Small molecules identified in mouse stomach

Whole stomach was collected from mice given a single intraperitoneal injection of ampicillin, vancomycin or saline and dissected one or six days later, as part of a body-wide survey of metabolites and gut bacteria. The stomach was not flushed, so its contents, including partly digested chow, were extracted along with the wall. Methanol extracts were analysed by reverse-phase liquid chromatography with tandem mass spectrometry in positive ion mode, and compounds were named by matching fragment spectra to libraries; all treatment groups and time points are combined.

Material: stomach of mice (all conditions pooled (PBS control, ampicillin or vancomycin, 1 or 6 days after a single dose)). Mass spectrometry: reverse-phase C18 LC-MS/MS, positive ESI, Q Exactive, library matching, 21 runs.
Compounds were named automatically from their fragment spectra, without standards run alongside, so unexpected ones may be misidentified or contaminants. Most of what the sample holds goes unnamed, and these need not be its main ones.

- Asp-Phe — identified in 19 of 21 runs
- Thr-Phe — identified in 19 of 21 runs
- Val-Tyr — identified in 15 of 21 runs
- Val-Trp — identified in 14 of 21 runs
- Diferuloylputrescine — identified in 13 of 21 runs
- CAR 2:0 — identified in 11 of 21 runs
- Gly-Tyr — identified in 11 of 21 runs
- Valylphenylalanine — identified in 8 of 21 runs
- Cholic acid — identified in 6 of 21 runs
- Serylphenylalanine — identified in 6 of 21 runs
- Trp-Phe — identified in 6 of 21 runs
- Sinapic acid — identified in 4 of 21 runs
- 3'-Dephosphocoenzyme A — identified in 3 of 21 runs
- Asparaginyl-phenylalanine — identified in 3 of 21 runs
- Met-Phe — identified in 3 of 21 runs
- Phosphocholine — identified in 3 of 21 runs
- Tyrosine — identified in 3 of 21 runs
- Cysteinylglycine — identified in 2 of 21 runs
- Glycyl-phenylalanine — identified in 2 of 21 runs

Many of the matches are dipeptides, mostly containing phenylalanine, tyrosine or tryptophan, consistent with protein digestion in the stomach. Plant phenolics such as diferuloylputrescine and sinapic acid most likely come from the grain-based chow in the lumen rather than from mouse tissue. Cholic acid may reflect bile reaching the stomach from the duodenum.